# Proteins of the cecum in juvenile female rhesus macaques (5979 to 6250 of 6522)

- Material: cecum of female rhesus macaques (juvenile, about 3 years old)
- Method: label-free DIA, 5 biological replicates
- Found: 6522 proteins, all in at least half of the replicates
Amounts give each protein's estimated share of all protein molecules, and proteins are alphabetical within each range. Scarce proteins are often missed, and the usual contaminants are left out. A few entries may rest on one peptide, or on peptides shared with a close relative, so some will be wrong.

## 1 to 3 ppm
- A0A0H4LJI9, Immunglobulin light chain variable region
- A0A1D5Q145
- A0A1D5Q176
- A0A1D5Q2E0
- A0A1D5Q2W2
- A0A1D5Q477
- A0A1D5Q4P4
- A0A1D5Q4Y7, Ig-like domain-containing protein
- A0A1D5Q579
- A0A1D5Q5V8
- A0A1D5Q6L1
- A0A1D5Q7Z6
- A0A1D5QAG0
- A0A1D5QAN2
- A0A1D5QB45
- A0A1D5QCW6
- A0A1D5QGK1
- A0A1D5QI89
- A0A1D5QIE3
- A0A1D5QIR0
- A0A1D5QKV1
- A0A1D5QLY1
- A0A1D5QQA0
- A0A1D5QR76
- A0A1D5QRJ1
- A0A1D5QUY2
- A0A1D5QX55
- A0A1D5R1J2
- A0A1D5R205
- A0A1D5R3M8
- A0A1D5R561
- A0A1D5R644
- A0A1D5R961
- A0A1D5RBC8, Chromodomain helicase DNA binding protein 3
- A0A1D5RBF7
- A0A1D5RE12
- A0A1D5RFM4
- A0A1D5RFS0
- A0A1D5RGF6
- A0A1D5RHR8
- A0A1D5RKM3
- ABCA6, ATP binding cassette subfamily A member 6 [F6Y772]
- ABL1, Tyrosine-protein kinase [F7EH78]
- ACBD5, Acyl-CoA-binding domain-containing protein 5 [F7FYH0]
- ACTR5, Actin-related protein 5 [F7FIN2]
- ADAL, N6-Methyl-AMP deaminase [A0A1D5R8D4]
- AGAP2, ArfGAP with GTPase domain, ankyrin repeat and PH domain 2 [F7HCX8]
- ALG9, Mannosyltransferase [F6QIQ1]
- ALKBH4, AlkB homolog 4, lysine demethylase [F7GYC6]
- ANKRD49, Ankyrin repeat domain-containing protein 49 [F6XTJ9]
- AQP3, Aquaporin-3 [F7EHP2]
- ARHGEF25, Rho guanine nucleotide exchange factor 25 [G7N7G7]
- ASAP1, ArfGAP with SH3 domain, ankyrin repeat and PH domain 1 [A0A1D5Q4B3]
- ASMTL, N-acetylserotonin O-methyltransferase-like protein isoform 1 [I2CYX1]
- ATP1B2, Sodium/potassium-transporting ATPase subunit beta [G7NIG8]
- BIN2, Bridging integrator 2 [A0A1D5R2S9]
- BPNT2, Golgi-resident adenosine 3',5'-bisphosphate 3'-phosphatase [F7FZ79]
- BSPRY, RING-type E3 ubiquitin transferase [F7GY94]
- C1H1orf35, Chromosome 1 C1orf35 homolog [F7GI10]
- CALCRL, Calcitonin gene-related peptide type 1 receptor [F6X1C0]
- CAMLG, Guided entry of tail-anchored proteins factor [H9G0B7]
- CAMSAP3, Calmodulin-regulated spectrin-associated protein 3 isoform 2 [I2CXE6]
- CCDC28A, Coiled-coil domain containing 28A [F6UIK2]
- CCDC88B, Coiled-coil domain-containing protein 88B [A0A1D5QBD2]
- CCDC97, Coiled-coil domain containing 97 [G7NLI9]
- CCM2, CCM2 scaffold protein [A0A1D5Q4X9]
- CDH19, Cadherin-19 preproprotein [H9FT90]
- CFTR, Cystic fibrosis transmembrane conductance regulator [F6WNW7]
- COBLL1, Cordon-bleu WH2 repeat protein like 1 [F6XAI4]
- CPNE6, Copine-6 [A0A1D5QDU4]
- CPXM2, Inactive carboxypeptidase-like protein X2 [F6W9K4]
- CRABP1, Cellular retinoic acid binding protein 1 [F7HEV1]
- CRACR2A, Calcium release activated channel regulator 2A [F7HFV8]
- CRYM, Ketimine reductase mu-crystallin [F7DC75]
- CTTNBP2NL, CTTNBP2 N-terminal like [F7HER6]
- CYB5R2, NADH-cytochrome b5 reductase [F7ARF7]
- CYB5R4, Cytochrome b5 reductase 4 [A0A1D5REY0]
- CYP2S1, Cytochrome P450 [F6Z1D0]
- CYP7B1, 25/26-hydroxycholesterol 7alpha-hydroxylase [F7GUB0]
- DCAF11, DDB1- and CUL4-associated factor 11 [F7FN14]
- DDX24, ATP-dependent RNA helicase [F7BWF7]
- DDX54, ATP-dependent RNA helicase DDX54 [F7ET69]
- DHRS13, Dehydrogenase/reductase SDR family member 13 [F7F6Q3]
- DNLZ, DNL-type zinc finger [F7DSH9]
- DNMBP, Dynamin-binding protein [A0A1D5QJ93]
- DNTTIP2, Deoxynucleotidyltransferase terminal interacting protein 2 [F7H033]
- DOCK5, Dedicator of cytokinesis 5 [F7H599]
- DPH2, 2-(3-amino-3-carboxypropyl)histidine synthase subunit 2 [G7MGM0]
- DPP7, Dipeptidyl peptidase 2 [F7GCQ1]
- EFNA1, Ephrin-A1 [F7GEC5]
- EGK_01111, Round spermatid basic protein 1 [G7MIJ0]
- EGK_04022, Selenocysteine-specific elongation factor [G7N7W0]
- EGK_04467, CD302 antigen [G7N856]
- EGK_04477, Glucagon / GIP / secretin / VIP family domain-containing protein [G7N866]
- EGK_04479, Interferon-induced helicase C domain-containing protein 1 [G7N867]
- EGK_05020, Peroxidasin [G7NB76]
- EGK_05431, U3 small nucleolar ribonucleoprotein protein MPP10 [G7NAB0]
- EGK_05923, Nucleoside diphosphate-linked moiety X motif 8, mitochondrial [G7NBW6]
- EGK_06456, Phosphatidylinositol 4-phosphate 3-kinase C2 domain-containing subunit alpha [G7NDU4]
- EGK_06710, PHD-type domain-containing protein [G7NEE6]
- EGK_07145, Cysteine-rich tail protein 1 [G7NEU0]
- EGK_08374, Transcription elongation factor, mitochondrial [G7NGT9]
- EGK_12924, Probable RNA polymerase II nuclear localization protein SLC7A6OS [F6WX77]
- EGK_14194, Protein mono-ADP-ribosyltransferase PARP12 [G7MMN7]
- EGK_14735, [histone H3]-lysine(9) N-methyltransferase [G7MRL1]
- EGK_16302, Protocadherin Fat 1 [G7MSG0]
- EGK_17334, Diphthine--ammonia ligase [G7MWL4]
- EGK_17525, Paracingulin [G7MXJ1]
- EGK_19482, Integrin alpha-8 [G7N1N1]
- EGK_19779, Serglycin [G7N2A6]
- EGK_20274, TIR domain-containing protein [G7NS94]
- EMB, Embigin [A0A1D5R9D5]
- ENKD1, Enkurin domain containing 1 [A0A1D5QC95]
- ENPEP, Aminopeptidase [F7GTW9]
- ENTPD3, Ectonucleoside triphosphate diphosphohydrolase 3 [F6XK13]
- ENTPD8, Ectonucleoside triphosphate diphosphohydrolase 8 [F7B8N0]
- ERAP2, Aminopeptidase [A0A1D5QYD9]
- F6QL86
- F6S5A2
- F6VKS2
- F6W4Z5
- F6WGX8
- F6XEV1
- F6YYX4
- F6ZD25
- F6ZDR2
- F6ZQK8
- F7A308, Immunoglobulin V-set domain-containing protein
- F7BLN5
- F7CH76
- F7CZ30
- F7DB05
- F7E2R8
- F7ESS2
- F7G345
- F7GRE8
- F7GST9
- F7GTV9
- F7GU34
- F7GUZ8
- F7GWD3
- F7GWJ4
- F7H529
- F7H6P7
- F7HDG1
- F7HDP8
- F7HK15
- F7HLC7
- FLJ44606, Glutaredoxin-like protein [H9EWU2]
- FMO4, Flavin-containing monooxygenase [F7D7C4]
- G7MMD5
- GAL3ST2, Galactose-3-O-sulfotransferase 2 [F7CCJ2]
- GFM2, Ribosome-releasing factor 2, mitochondrial [A0A1D5RD26]
- GLT8D1, Glycosyltransferase 8 domain-containing protein 1 [F7ECP8]
- GPN1, GPN-loop GTPase [A0A1D5R4K8]
- GRB7, Growth factor receptor bound protein 7 [F7HC81]
- HEATR5A, HEAT repeat-containing protein 5A [F7D6Y3]
- IGSF3, Immunoglobulin superfamily member 3 [F7HE22]
- IKZF1, IKAROS family zinc finger 1 [F6YC39]
- INPP4B, phosphatidylinositol-3,4-bisphosphate 4-phosphatase [F6SGG6]
- INTS9, Integrator complex subunit 9 [A0A1D5QKF3]
- IREB2, Iron-responsive element-binding protein 2 [G7MYF9]
- IRF4, Interferon regulatory factor 4 [F7A8U1]
- IRS1, Insulin receptor substrate 1 [A0A1D5QB09]
- ITGA4, Integrin alpha-4 [F6Z0X3]
- JUND, Transcription factor JunD [A0A1D5R6J9]
- KCNA3, Potassium voltage-gated channel subfamily A member 3 [F6ZSH4]
- KIAA0319L, KIAA0319 like [F7G1C0]
- KIF4A, Chromosome-associated kinesin KIF4A [F6SF61]
- KIN, DNA/RNA-binding protein KIN17 [F7HJZ5]
- KLF4, KLF transcription factor 4 [F6VVB3]
- KMO, Kynurenine 3-monooxygenase [A0A1D5QS97]
- KPTN, Kaptin, actin binding protein [F7GBT2]
- KRIT1, Krev interaction trapped protein 1 [A0A1D5Q0D0]
- LIN54, Protein lin-54 homolog [A0A1D5QFI6]
- LOC100425888, Anoctamin [F7CA57]
- LOC698056, DDB1- and CUL4-associated factor 13 [F7B9G5]
- MAN1B1, alpha-1,2-Mannosidase [F7GR74]
- MED23, Mediator of RNA polymerase II transcription subunit 23 [A0A1D5QPU4]
- MEF2D, Myocyte enhancer factor 2D [F6VKY1]
- MEIOC, Meiosis specific with coiled-coil domain [F6TL61]
- MEP1B, Meprin A subunit [A0A1D5R4Q1]
- MIER3, MIER family member 3 [A0A1D5Q5U8]
- MLX, Max-like protein X [A0A1D5QWC0]
- MORC3, MORC family CW-type zinc finger 3 [F7GD49]
- MTERF3, Transcription termination factor 3, mitochondrial [A0A1D5RCQ7]
- MYO15B, Myosin XVB [F6YPI3]
- MZT2B, Mitotic spindle organizing protein 2B [F7FMB4]
- NCAM2, Neural cell adhesion molecule 2 [A0A1D5QQE5]
- NOVA2, NOVA alternative splicing regulator 2 [F6ZD34]
- NR2C2, Nuclear receptor subfamily 2 group C member 2 [A0A1D5RHB0]
- NSUN5, 28S rRNA (cytosine-C(5))-methyltransferase [F7G8Y6]
- ORC5, Origin recognition complex subunit 5 [F7HFP9]
- PCNT, Pericentrin [F6S0J0]
- PHYHIPL, Phytanoyl-CoA 2-hydroxylase interacting protein like [H9EM71]
- PIAS1, Protein inhibitor of activated STAT 1 [F7HEF1]
- PIKFYVE, 1-phosphatidylinositol 3-phosphate 5-kinase [F6UUQ5]
- PISD, Phosphatidylserine decarboxylase proenzyme, mitochondrial [F6QD04]
- PITPNB, Phosphatidylinositol transfer protein beta isoform [F7G7C4]
- PLA2G4A, Phospholipase A2 [F7EEZ1]
- PLCB4, 1-phosphatidylinositol 4,5-bisphosphate phosphodiesterase [A0A1D5R3H9]
- PLCL1, Phosphoinositide phospholipase C [H9ERR5]
- PRDM9, PR/SET domain 9 [F7GXB4]
- PRIM1, DNA primase [F6SCS2]
- PRKAA2, 5'-AMP-activated protein kinase catalytic subunit alpha-2 [F7D386]
- PRKD3, Serine/threonine-protein kinase [A0A1D5QG47]
- PROC, Vitamin K-dependent protein C [A0A1D5QSH6]
- PRPF18, Pre-mRNA-splicing factor 18 [F6WVW4]
- RAB20, Ras-related protein Rab-20 [F6X858]
- RAB3D, Ras-related protein Rab-3 [A0A1D5R9N2]
- RABGGTB, Geranylgeranyl transferase type II subunit beta [A0A1D5QBT0]
- RAF1, RAF proto-oncogene serine/threonine-protein kinase [A0A1D5QK38]
- RANGRF, Ran guanine nucleotide release factor [F7FV40]
- REEP4, Receptor expression-enhancing protein [F7HAD1]
- REPS2, RALBP1 associated Eps domain containing 2 [F7BRK9]
- RFFL, RING-type E3 ubiquitin transferase [A0A1D5R358]
- RIN1, Ras and Rab interactor 1 [F6XMS0]
- RIPOR1, Rho family-interacting cell polarization regulator 1 [A0A1D5QNY0]
- RNF149, E3 ubiquitin-protein ligase RNF149 [H9F567]
- RNF214, RING finger protein 214 [G7NCA4]
- ROAD-1, Oral alpha defensin 1 [B5AKV3]
- RTF2, Replication termination factor 2 [F7GNQ2]
- SCAI, Protein SCAI [A0A1D5Q8V0]
- SDF2, Stromal cell-derived factor 2 [G7NGK2]
- SEMA4D, Semaphorin-4D [F7FCM4]
- SERAC1, Protein SERAC1 [A0A1D5Q925]
- SERINC1, Serine incorporator 1 [A0A1D5Q6R2]
- SESTD1, SEC14 domain and spectrin repeat-containing protein 1 [F7CB80]
- SH3PXD2A, SH3 and PX domain-containing protein 2B [A0A1D5QSZ0]
- SIL1, Nucleotide exchange factor SIL1 [A0A1D5Q250]
- SIPA1L2, Signal induced proliferation associated 1 like 2 [F7HDJ9]
- SLBP, Histone RNA hairpin-binding protein [F7GP27]
- SLC25A44, Osteocalcin [A0A1D5QKK7]
- SLC27A3, long-chain-fatty-acid--CoA ligase [F7D3J7]
- SLC30A6, Solute carrier family 30 member 6 [F6Y3I0]
- SLC39A10, Solute carrier family 39 member 10 [F6WDC7]
- SLC43A1, Solute carrier family 43 member 1 [F7GD02]
- SMC6, Structural maintenance of chromosomes protein 6 [A0A1D5Q104]
- SMYD3, Histone-lysine N-methyltransferase SMYD3 [H9ETM0]
- SNX13, Sorting nexin 13 [A0A1D5REA9]
- SNX21, Sorting nexin family member 21 [A0A1D5R0H8]
- SPC25, Kinetochore protein SPC25 [F6SZE7]
- SPN, Sialophorin [F7FTV3]
- Srpx2, Sushi repeat-containing protein SRPX2 [A3FEK9]
- SSNA1, SS nuclear autoantigen 1 [F7G3I8]
- SSU72, RNA polymerase II subunit A C-terminal domain phosphatase SSU72 [F7G576]
- STK11IP, Serine/threonine-protein kinase 11-interacting protein [A0A1D5QWS1]
- SYDE1, Rho GTPase-activating protein SYDE1 [A0A1D5RL23]
- TBC1D2, TBC1 domain family member 2A [F7H0Q1]
- TM7SF3, Transmembrane 7 superfamily member 3 [F7EAX3]
- TNFAIP8L2, Tumor necrosis factor alpha-induced protein 8-like protein 2 [F7AZH6]
- TNNI3K, TNNI3 interacting kinase [A0A1D5QBJ1]
- TTC28, Tetratricopeptide repeat protein 28 [A0A1D5Q715]
- TTC7B, Tetratricopeptide repeat protein 7B [F6YUK1]
- UBAC2, Ubiquitin-associated domain-containing protein 2 [F7FHF0]
- UBR2, E3 ubiquitin-protein ligase [F6VQB6]
- USP11, ubiquitinyl hydrolase 1 [F6TXQ2]
- USP43, ubiquitinyl hydrolase 1 [F7ANL9]
- UTP15, U3 small nucleolar RNA-associated protein 15 homolog [F7DXL1]
- UTP23, rRNA-processing protein UTP23 homolog [F6YGH7]
- VCPKMT, Protein N-lysine methyltransferase METTL21D [A0A1D5QPX5]
- VPRBP, DDB1- and CUL4-associated factor 1 [G7ML53]
- VPS39, VPS39 subunit of HOPS complex [A0A1D5QWT3]
- VSIG4, V-set and immunoglobulin domain containing 4 [F7HIJ2]
- WDR45, WD repeat domain phosphoinositide-interacting protein 4 [F7BK31]
- WDR47, WD repeat domain 47 [F7H654]
- ZC3H7A, Zinc finger CCCH-type containing 7A [F6WWT4]
- ZGPAT, Zinc finger CCCH-type with G patch domain-containing protein [F7GUR6]
- ZKSCAN1, Zinc finger protein with KRAB and SCAN domains 1 [F6UAQ9]
- ZNF148, Zinc finger protein 148 [F6RGP6]
- ZNF503, Zinc finger protein 503 [F7B7E4]
- ZYG11B, Zyg-11 family member B, cell cycle regulator [A0A1D5Q036]